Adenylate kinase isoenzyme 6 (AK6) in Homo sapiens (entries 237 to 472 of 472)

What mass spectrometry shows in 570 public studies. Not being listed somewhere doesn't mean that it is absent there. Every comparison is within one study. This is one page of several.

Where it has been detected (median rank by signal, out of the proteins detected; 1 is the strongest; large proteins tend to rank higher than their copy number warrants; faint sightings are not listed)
* synovial fibroblasts: rank 3400 of 6000 (1 study)
* patient-derived tumoroids: rank 3600 of 6600 (1 study)
* OCI-Ly1 cells: rank 3900 of 7900 (1 study)
* placenta barrier model: rank 3700 of 7000 (1 study)
* EGI-1 cells: rank 3400 of 5800 (1 study)
* primary hepatocytes: rank 3200 of 5400 (2 studies, 3000 to 3400)
* fibroblasts: rank 3400 of 6000 (4 studies, 2900 to 4700)
* LNCaP AI cells: rank 3700 of 6700 (1 study)
* aortic smooth muscle cells: rank 3200 of 5300 (1 study)
* patient-derived glioblastoma cells: rank 2900 of 4100 (1 study)
* KM12 cells: rank 3300 of 5500 (2 studies, 2900 to 3700)
* endothelial colony forming cells: rank 4100 of 8300 (1 study)
* HT-29 cells: rank 4100 of 8300 (4 studies, 3100 to 4700)
* OCI-AML5 cells: rank 3400 of 5900 (1 study)
* PSN1 cells: rank 4300 of 8900 (1 study)
* foreskin fibroblasts: rank 3900 of 7200 (1 study)
* SNU-423 cells: rank 3700 of 6600 (1 study)
* jejunal mucosa: rank 3700 of 6400 (1 study)
* H4 cells: rank 3300 of 5100 (1 study)
* RC-K8 cells: rank 4100 of 7800 (1 study)
* OVCAR-3 cells: rank 4300 of 8700 (2 studies, 3800 to 4800)
* Burkitt lymphoma tumor: rank 3200 of 4900 (1 study)
* RPE-1 cells: rank 3100 of 4600 (1 study)
* SCaBER cells: rank 3400 of 5400 (1 study)
* transplanted colon organoids: rank 3800 of 6700 (1 study)
* stem cell-derived cerebral organoids: rank 3500 of 5600 (1 study)
* MCF10A cells: rank 4000 of 7300 (4 studies, 2700 to 5200)
* HBEC3-KT cells: rank 3200 of 4600 (1 study)
* low-grade serous ovarian carcinoma cell lines: rank 3500 of 5500 (1 study)
* VCaP cells: rank 3800 of 6300 (2 studies, 2800 to 4700)
* KG-1a cells: rank 3700 of 6000 (1 study)
* brain endothelial cells: rank 4400 of 8500 (1 study)
* Calu-3 cells: rank 4100 of 7400 (2 studies, 3300 to 4900)
* differentiated neural progenitor cells: rank 3700 of 5900 (1 study)
* NT2-D1 cells: rank 3400 of 4800 (1 study)
* glioblastoma cells: rank 4100 of 7200 (3 studies, 2200 to 6900)
* NALM-6 cells: rank 4400 of 8100 (1 study)
* colon goblet cells: rank 4000 of 6800 (1 study)
* HPAC cells: rank 3800 of 6100 (1 study)
* cancer-associated fibroblasts: rank 4000 of 6700 (2 studies, 3800 to 4200)
* telencephalic organoids: rank 3800 of 5900 (1 study)
* jejunal enterocytes: rank 3900 of 6200 (1 study)
* mesenchymal stem cells: rank 4300 of 7500 (1 study)
* HUVEC: rank 4600 of 8500 (3 studies, 2900 to 4800)
* kidney tubular epithelial cells: rank 4800 of 9200 (1 study)
* aortic endothelial cells: rank 4700 of 8600 (1 study)
* liver sinusoidal endothelial cells: rank 4200 of 6800 (1 study)
* cultured breast cell line: rank 4300 of 6900 (1 study)
* HaCaT cells (Homo sapiens with Human alphaherpesvirus 1): rank 4200 of 6600 (1 study)
* OV231 cells: rank 4400 of 7200 (1 study)
* Calu-3 cells (Homo sapiens with Severe acute respiratory syndrome coronavirus 2): rank 4500 of 7400 (3 studies, 3400 to 4900)
* NCI-H1568 cells: rank 4400 of 7200 (1 study)
* double-positive cells: rank 4000 of 5800 (1 study)
* MD55A3 cells: rank 4600 of 7700 (1 study)
* HEL92.1.7 cells: rank 4000 of 5800 (1 study)
* ovarian clear cell carcinoma cells: rank 4100 of 6100 (1 study)
* 1BR3-hTERT cells: rank 4500 of 7400 (1 study)
* SNU-C5 cells: rank 4700 of 8000 (1 study)
* lung endothelial cells: rank 4800 of 8500 (1 study)
* neurons: rank 4000 of 5800 (1 study)
* cardiac organoids: rank 4300 of 6600 (1 study)
* cardiac endothelial cells: rank 4800 of 8400 (1 study)
* CD4+ T cells: rank 4600 of 7700 (2 studies, 4600 to 4700)
* OV81.2 cells: rank 4500 of 7200 (1 study)
* SNU-C5 cells (Homo sapiens with Escherichia coli): rank 5100 of 9100 (1 study)
* A549 cells (Homo sapiens with Simian adenovirus Y25 with Severe acute respiratory syndrome coronavirus 2): rank 4200 of 6400 (1 study)
* bone marrow mesenchymal stromal cells: rank 4100 of 5800 (1 study)
* kidney endothelial cells: rank 4900 of 8500 (1 study)
* Huh7 cells (Homo sapiens with MERS coronavirus): rank 4500 of 6900 (1 study)
* cervical squamous cell carcinoma cells: rank 4300 of 6300 (1 study)
* K029A cells: rank 4400 of 6600 (1 study)
* iPSC-derived cardiomyocytes: rank 5100 of 8800 (2 studies, 4100 to 6100)
* LS180 cells: rank 5700 of 11000 (1 study)
* iPSC-derived cardiac cells: rank 4600 of 6800 (1 study)
* Huh7 cells (Homo sapiens with SARS coronavirus): rank 4400 of 6500 (1 study)
* pericytes (Homo sapiens with Human immunodeficiency virus 1 with Severe acute respiratory syndrome coronavirus 2): rank 4500 of 6500 (1 study)
* fibroblasts (Homo sapiens with Murine respirovirus): rank 4700 of 7300 (1 study)
* EA.hy926 cells: rank 4900 of 7900 (2 studies, 3600 to 6200)
* liver endothelial cells: rank 5100 of 8400 (1 study)
* MCF7 and T47D cells: rank 4800 of 7400 (1 study)
* A-498 cells: rank 4800 of 7400 (1 study)
* blood outgrowth endothelial cells: rank 5200 of 8300 (1 study)
* LM2 cells: rank 4900 of 7400 (1 study)
* osteosarcoma cells: rank 4800 of 7100 (1 study)
* Mast97 cells: rank 5400 of 8700 (1 study)
* induced neurons: rank 5400 of 8700 (2 studies, 4600 to 6200)
* embryonic stem cells: rank 5200 of 8100 (4 studies, 2800 to 6200)
* Merkel cell carcinoma xenograft tumor (Homo sapiens with Mus musculus): rank 6000 of 11000 (1 study)
* microglia: rank 5000 of 7200 (1 study)
* hESC-derived organoids: rank 5000 of 7200 (1 study)
* MAST109 cells: rank 5500 of 8700 (1 study)
* NCI-H929 cells: rank 5500 of 8500 (1 study)
* trophectoderm-like cells: rank 5600 of 8600 (1 study)
* KCNR cells: rank 5700 of 8700 (1 study)
* ovarian tumor: rank 6100 of 8900 (1 study)
* head and neck squamous cell carcinoma tumor: rank 6400 of 9200 (1 study)

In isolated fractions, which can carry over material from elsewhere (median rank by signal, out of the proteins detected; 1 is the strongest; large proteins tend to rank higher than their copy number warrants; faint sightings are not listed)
* Huh7 cells, polysomes: rank 300 of 1100 (1 study)
* P493-6 cells, membranes: rank 740 of 2700 (1 study)
* LS1034 cells, culture medium: rank 1200 of 5700 (1 study)
* HEK293 cells, cytosol: rank 970 of 3500 (1 study)
* fibroblasts, cytosol: rank 1800 of 6100 (1 study)

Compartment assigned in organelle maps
* cytosol: U2OS cells, Flp-In 293 cells, HEK293 cells

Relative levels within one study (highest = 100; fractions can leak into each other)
* BT-549 cells 100, MDA-MB-231 cells 48, MDA-MB-468 cells 44, HCC2157 cells 43, down to SUM185PE cells 29
* UT-7 cells 100, PLB-985 cells 92, THP-1 cells 81, MM6 cells 72, down to SET-2 cells 11
* SK-MEL-1 cells 100, SH-4 cells 51, SK-MEL-3 cells 36, A375 cells 27, down to RPMI-7951 cells 23
* HPB-ALL cells 100, TANOUE cells 80, BE-13 cells 72, 697 cells 71, down to COG-LL-355h cells 31
* HLE cells 100, HLF cells 70, HuH-6 cells 51, HuH-1 cells 45, down to HepG2 cells 19
* Jurkat cells 100, SK-MEL-2 cells 100, NCI-H2030 cells 87, BLM cells 78, down to MCF7 cells 47
* PANC-1 cells 100, MIA PaCa-2 cells 93, AsPC-1 cells 63, HPAC cells 59, down to SW1990 cells 16
* HLE cells 100, HLF cells 69, Huh-6 cells 51, HuH-1 cells 45, down to HepG2 cells 19
* ES-2 cells 100, CaOV3 cells 99, A2780 cells 97, SK-OV-3 cells 83, down to IGROV1 cells 42
* fractions of neural stem cells: cytosol 100, whole 85, nucleus 41
* NOMO-1 cells 100, K562 cells 82, MOLM-16 cells 45

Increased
* human A549 cells; NS1 G184R vs NS1 G184 virus (dsRNA-binding mutant, F103/M106 background): 2.7x (n=6)
* primary B cells isolated from human peripheral blood and cultured; EBV infection (2 days) vs uninfected: 4.1x (n=3)
* primary B cells isolated from human peripheral blood and cultured; EBV infection (4 days) vs uninfected: 3x (n=3)
* primary B cells isolated from human peripheral blood and cultured; EBV infection (7 days) vs uninfected: 2x (n=3)
* primary B cells isolated from human peripheral blood and cultured; EBV infection (14 days) vs uninfected: 2.1x (n=3)
* primary B cells isolated from human peripheral blood and cultured; EBV infection (28 days) vs uninfected: 2.3x (n=3)
* human BT-549 breast cancer cells vs human MCF-10A breast epithelial cells; BT-549 triple-negative breast cancer cells vs non-tumorigenic MCF-10A cells: 10x (n=9)
* human CD8+ T cells isolated from peripheral blood; anti-CD3/CD28 activation with IL-2 (24 h) vs unstimulated: quantified only in CD8 24 h (n=3)
* cultured human cells; FBL knockdown vs scrambled control, 96 h: 1.6x (n=3)
* crude chromatin fraction of human HEK293 cells; heat shock vs control: 6x (n=3)
* crude chromatin fraction of human HEK293 cells; heat shock followed by recovery vs control: 4.9x (n=3)
* human HEK293 wild-type cells; hypoxia (1% O2, 1 week) vs normoxia (21% O2): 1.6x (n=3)
* human HEK293T cells; 10-fold excess cysteine vs complete medium (24 h): 1.5x (n=4)
* human HEK293T cells; MG132 vs DMSO in cysteine-free medium: 1.7x (n=4)
* human HT-1080 cells; PSTK knockout vs wild type, both treated with BSO: 2x (n=5)
* proliferative early-passage human IMR90 lung fibroblasts; Inflachromene (5 days) vs untreated: 1.6x (n=3)
* human JeKo-1 mantle cell lymphoma cells with CRISPR activation; RNF19B activation vs non-targeting control, both after CTL019 CAR-T cells: 1.6x (n=3)
* human Jurkat T cells; activation for 18 h vs unstimulated: 1.5x (n=3)
* human K029A melanoma cells; chronic BRAF-inhibitor resistant vs parental, both DMSO-treated: 1.4x (n=3)
* human K562 chronic myeloid leukemia cells and their imatinib-resistant derivative ImR; imatinib-resistant ImR vs parental K562, both drug-free: 1.7x (n=4)
* IL-2 expanded human MAIT cells isolated from blood and cultured; stimulation (anti-CD3/CD28, IL-12, IL-18, 18 h) vs IL-2 only: 2.3x (n=4)
* cytosolic fraction of human MB135 myoblasts with inducible PABPN1 Ala16; doxycycline-induced expanded PABPN1 (Ala16) vs vehicle: 1.8x (n=3)
* human MDA-MB-231 breast cancer cells vs human MCF-10A breast epithelial cells; MDA-MB-231 triple-negative breast cancer cells vs non-tumorigenic MCF-10A cells: 7.1x (n=9)
* human MDA-MB-468 breast cancer cells; CD44 siRNA knockdown vs control: 1.3x (n=3)
* human NCI-H929 multiple myeloma cells; KANSL2 overexpression vs empty-vector control: 1.3x (n=4)
* laser-microdissected cells from formalin-fixed prostate tissue of a patient with signet ring cell carcinoma; signet ring carcinoma cells vs non-cancerous epithelial cells: 2.3x (n=3)
* human SKBR3 cells; 10-fold excess cysteine vs complete medium (24 h): 1.5x (n=3)
* in vitro stimulated primary human T cells; chronic vs acute stimulation at day 6: 1.9x (n=3)
* in vitro stimulated primary human T cells; chronic vs acute stimulation at day 8: 3.8x (n=3)
* human U251 glioblastoma cells under continuous temozolomide treatment; temozolomide for 21 days vs untreated: 2x (n=5)
* human U-2 OS osteosarcoma cells; CPSF6 knockdown vs non-silencing control, both at 37 °C: 1.6x (n=4)
* human U-2 OS osteosarcoma cells; CPSF6 knockdown vs non-silencing control, both at 32 °C: 2.1x (n=4)
* human U-2 OS osteosarcoma cells; 32 °C vs 37 °C in non-silencing control cells: 1.6x (n=4)
* human U-2 OS osteosarcoma cells; 32 °C vs 37 °C in CPSF6 knockdown cells: 2.1x (n=4)

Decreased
* human 1BR3-hTERT immortalized fibroblasts; 6 Gy irradiation (48 h) vs untreated, in PBRM1 knockout cells: 1.7x (n=2)
* human 22Rv1 prostate cancer cells vs human RWPE-1 benign prostate epithelial cells; 22Rv1 prostate cancer cells vs benign RWPE-1 cells, both in MEM: 1.5x (n=3)
* human A1847 ovarian cancer cells; dBET6-resistant vs parental: 2.3x (n=4)
* human A549 lung adenocarcinoma cells pre-treated with interferon alpha; RTCB knockout vs non-targeting control, both pre-treated with interferon alpha: 1.5x (n=4)
* human A549 lung adenocarcinoma cells; bleomycin (60 ug/mL, 72 h) vs DMSO control: 1.5x (n=5)
* human CHLA-10 Ewing sarcoma cells with doxycycline-inducible EWSR1-FLI1 shRNA; doxycycline-induced EWSR1-FLI1 knockdown vs untreated: 1.6x (n=3)
* cultured human cells; STM METTL3 inhibitor vs DMSO: 1.4x (n=4)
* human neural stem cells differentiated in culture for 14 days vs human neural stem cells in culture; 14 days of differentiation (PBS) vs undifferentiated: 1.7x (n=3)
* embryoid bodies differentiated from human H9 embryonic stem cells vs human H9 embryonic stem cells; embryoid body differentiation vs undifferentiated stem cells: 1.6x (n=3)
* embryoid bodies differentiated from human HS980 embryonic stem cells vs human HS980 embryonic stem cells; embryoid body differentiation vs undifferentiated stem cells: 1.6x (n=3)
* FACS-sorted erythroid cells from in vitro differentiation of human CD34+ hematopoietic stem and progenitor cells; polychromatophilic stage vs late basophilic stage: 1.7x (n=4)
* human EW-22 Ewing sarcoma cells with doxycycline-inducible EWSR1-FLI1 shRNA; doxycycline-induced EWSR1-FLI1 knockdown vs untreated: 2.1x (n=3)
* human EW-7 Ewing sarcoma cells with doxycycline-inducible EWSR1-FLI1 shRNA; doxycycline-induced EWSR1-FLI1 knockdown vs untreated: 1.8x (n=3)
* human gingival fibroblasts cultured in vitro; HSV-1 infection 72 h vs 0 h: 1.5x (n=3)
* human GSC456 glioblastoma stem cells; YRDC knockdown vs control knockdown, both in high threonine medium: 1.4x (n=4)
* human HEK293 cells; MRPS27 knockout vs wild type: 2.5x (n=4)
* hepatic progenitor cells (day 9 of differentiation) derived from human embryonic stem cells; HNF4A DNA-binding domain deletion vs wild type, at day 9: 1.7x (n=4)
* human HL-60 clone 15 cells; sodium butyrate (0.5 mM, 5 days) vs undifferentiated: 1.9x (n=4)
* human HL-60 clone 15 cells; sodium butyrate plus IL-5 (5 days) vs undifferentiated: 2.5x (n=4)
* human imBMEP-A immortalized bone marrow erythroid progenitor cells; day 7 vs day 0 of differentiation: 5.6x (n=8)
* NP-40-soluble fraction of human IMR90 lung fibroblasts; replicative senescent vs proliferative: 1.6x (n=4)
* human hiPSC-derived Ngn2-induced neurons vs human hiPSCs; Ngn2-induced neurons (18 days) vs hiPSCs: 4x (n=2)
* H9 human embryonic stem cells differentiating into induced neurons by NGN2 induction; day 2 vs day 0 of neuronal differentiation: 1.6x (n=2)
* H9 human embryonic stem cells differentiating into induced neurons by NGN2 induction; day 4 vs day 0 of neuronal differentiation: 2.1x (n=2)
* H9 human embryonic stem cells differentiating into induced neurons by NGN2 induction; day 6 vs day 0 of neuronal differentiation: 2.7x (n=2)
* H9 human embryonic stem cells differentiating into induced neurons by NGN2 induction; day 8 vs day 0 of neuronal differentiation: 3x (n=2); this study has 2 more such comparisons
* human iPSC-derived cells carrying doxycycline-inducible NGN2, cultured feeder-free; day 7 of neuronal induction vs undifferentiated iPSCs: 2.1x (n=3)
* human iPSC-derived cells carrying doxycycline-inducible NGN2, cultured feeder-free; day 14 of neuronal induction vs undifferentiated iPSCs: 1.6x (n=3)
* human induced pluripotent stem cells differentiated into keratinocytes in culture; day 17 of differentiation vs day 0: 1.9x (n=5)
* human KOLF2.1J iPSCs differentiated into neurons in culture; day 3 of neuronal differentiation vs undifferentiated iPSCs: 2.2x (n=5)
* human KOLF2.1J iPSCs differentiated into neurons in culture; day 7 of neuronal differentiation vs undifferentiated iPSCs: 8x (n=5)
* human KOLF2.1J iPSCs differentiated into neurons in culture; day 10 of neuronal differentiation vs undifferentiated iPSCs: 4.9x (n=5)
* human KOLF2.1J iPSCs differentiated into neurons in culture; day 14 of neuronal differentiation vs undifferentiated iPSCs: 4.7x (n=5); this study has 2 more such comparisons
* human Ff-I01 iPSCs differentiated into hepatocyte-like cells in 2D culture; day 7 of differentiation vs day 0 iPSCs: 1.5x (n=3)
* human Ff-I01 iPSCs differentiated into hepatocyte-like cells in 2D culture; day 9 of differentiation vs day 0 iPSCs: 1.7x (n=3)
* human Ff-I01 iPSCs differentiated into hepatocyte-like cells in 2D culture; day 11 of differentiation vs day 0 iPSCs: 1.6x (n=3)
* human Ff-I01 iPSCs differentiated into hepatocyte-like cells in 2D culture; day 13 of differentiation vs day 0 iPSCs: 1.7x (n=3); this study has 2 more such comparisons
* human K562 cells with SNORD91A gene inactivated; PMA vs untreated, in SNORD91A-inactivated cells: 1.7x (n=4)
* human K562 cells stably transduced with a lentiviral vector; LIN28A overexpression vs empty vector: 1.3x (n=3)
* human LUHMES cells differentiated towards neurons in culture; day 15 of differentiation vs day 0, wild type: 8.4x (n=3)
* human MCF10A cells; TGF-β1 (10 days) vs untreated: 1.5x (n=2)
* human MCF7 breast cancer cells; long-term estrogen-deprived (LTED) vs parental, both serum-starved and unstimulated: 1.5x (n=3)
* human MCF7 breast cancer cells; long-term estrogen-deprived (LTED) cells in their own estrogen-free medium vs parental cells in normal medium: 1.6x (n=3)
* human MCF7 breast cancer cells; long-term estrogen deprivation vs parental regular medium: 1.6x (n=3)
* human MDA-MB-231 breast cancer cells; palbociclib (7 days) vs DMSO, in serum-containing medium: 2.1x (n=2)
* human MDA-MB-231 breast cancer cells; palbociclib (7 days) vs DMSO, serum-free medium for the last 24 h: 1.7x (n=3)
* human MEL202 uveal melanoma cells with SF3B1 R625G mutation; talazoparib (50 nM, 48 h) vs DMSO: 1.4x (n=3)
* human MM.1S multiple myeloma cells; palbociclib (24 h) vs DMSO: 1.3x (n=2)
* human MM.1S multiple myeloma cells; YKL-06-102 (24 h) vs DMSO: 1.5x (n=2)
* human MM1.S multiple myeloma cells; dexamethasone plus spironolactone 10 µM vs solvent control: 1.7x (n=4)
* human MM.1S multiple myeloma cells; E14 (1 µM, 18 h) vs DMSO: 1.8x (n=4)
* human MOLM-14 acute myeloid leukemia cells; crenolanib plus HPI-1 combination vs DMSO control: 1.4x (n=3)
* human NCI-H1944 lung adenocarcinoma cells; IFN-γ (48 h) vs no IFN-γ, both with PTP4A1 siRNA: 1.3x (n=3)
* human PANC-1 pancreatic cancer cells; RMC-7977 (168 h) vs DMSO: 1.5x (n=3)
* human PaTu-8902 pancreatic cancer cells; 500 nM brequinar (7 days) vs DMSO: 1.4x (n=3)
* human PaTu-8988T pancreatic cancer cells; 5 uM brequinar (24 h) vs DMSO: 1.4x (n=3)
* human POE Ewing sarcoma cells with doxycycline-inducible EWSR1-FLI1 shRNA; doxycycline-induced EWSR1-FLI1 knockdown vs untreated: 1.6x (n=3)
* human RD embryonal rhabdomyosarcoma cells; STAU1 knockdown vs control: 1.7x (n=3)
* human ReNcell neural stem cells differentiated into neurons; day 3 vs day 0 of neuronal induction, 2D culture: 2.6x (n=2)
* human ReNcell neural stem cells differentiated into neurons; day 8 vs day 0 of neuronal induction, 2D culture: 2.1x (n=2)
* human ReNcell neural stem cells differentiated into neurons; day 18 vs day 0 of neuronal induction, 2D culture: 1.7x (n=2)
* human ReNcell neural stem cells differentiated into neurons; day 3 vs day 0 of neuronal induction, 3D culture: 1.6x (n=2)
* human RPE1 cells arrested in G1 with palbociclib; palbociclib 6 days vs 2 days: 1.4x (n=3)
* human SH-SY5Y neuroblastoma cells; differentiated vs undifferentiated, wild type: 2.4x (n=3)
* human SH-SY5Y neuroblastoma cells; retinoic acid then retinoic acid plus TPA in 3% FBS for 6 days vs undifferentiated: 14x (n=3)
* human SH-SY5Y neuroblastoma cells; differentiation for 10 days vs undifferentiated, wild type: 2.1x (n=3)
* human SU-DHL-6 diffuse large B cell lymphoma cells; DOT1L inhibitor plus EZH2 inhibitor vs DMSO: 1.5x (n=4)
* PMA-differentiated human THP-1 macrophages vs human THP-1 cells; PMA-differentiated M0 macrophages vs undifferentiated THP-1 monocytes: 3.4x (n=3)

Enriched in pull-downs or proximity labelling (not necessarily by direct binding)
* anti-p62 immunoprecipitates from human A549 cells vs IgG control immunoprecipitates from human A549 cells; p62 pull-down vs IgG control, untreated cells: quantified only in p62 IP untreated (n=4)
* Sec61b pull-downs from human HEK293 cells; wild-type Sec61b pull-down vs control pull-down: quantified only in Sec61b WT (n=2)
* Sec61b pull-downs from human HEK293 cells; wild-type Sec61b pull-down with ER stress-inducing drug vs control pull-down: quantified only in Sec61b WT + drug (n=2)
* StcE E447D mucin pull-downs from human OVCAR-3 ovarian cancer cell lysate vs human OVCAR-3 ovarian cancer cell lysate; StcE E447D pull-down vs unenriched lysate: 11x (n=3)
* anti-GFP pull-downs from human U2OS cells; GFP-VPS4a pull-down vs GFP control pull-down: quantified only in VPS4a bait (n=3)

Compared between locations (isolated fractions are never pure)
* Homo sapiens CD4+ T cells; nucleus vs cytosol, resting cells: 2.4x lower (n=3)
* Homo sapiens CD4+ T cells; membrane/organelle fraction vs cytosol, resting cells: 2.8x lower (n=3)
* Homo sapiens; cultured fibroblasts vs cultured keratinocytes: 3.2x higher (n=5)
* Homo sapiens; immortalized HCMEC/D3 cells vs primary HBMVEC: 1.8x higher (n=3)
* Homo sapiens; HepG2 cells vs PH5CH hepatocytes: 1.7x lower (n=3)
* Homo sapiens; HLE cells vs PH5CH hepatocytes: 2.7x higher (n=3)
* Homo sapiens; hiPS cells vs HEK293 cells, both carrying inducible KRAB-dCas9: 2.3x lower (n=3)
* Homo sapiens; KURAMOCHI vs OVSAHO cells: quantified only in OVSAHO (n=6)
* Homo sapiens; KURAMOCHI vs NIHOVCAR3 cells: quantified only in NIHOVCAR3 (n=6)
* Homo sapiens; KURAMOCHI vs CAOV3 cells: quantified only in CAOV3 (n=6)
* human neural stem cells; nucleus vs whole cell input: 2x lower (n=4)
* human neural stem cells; nucleus vs cytosol: 2.2x lower (n=4)
* Homo sapiens; hSYN1::dTomato+ neurons vs SOX2::EGFP+ progenitors at day 40: 2.2x lower (n=3)
* Homo sapiens; hSYN1::dTomato+ neurons vs SOX2::EGFP+ progenitors at day 60: 1.3x lower (n=3)
* Homo sapiens; hSYN1::dTomato+ neurons vs SOX2::EGFP+ progenitors at day 90: 1.5x lower (n=3)
* Homo sapiens; skull vs vertebra: 2.3x higher (n=15)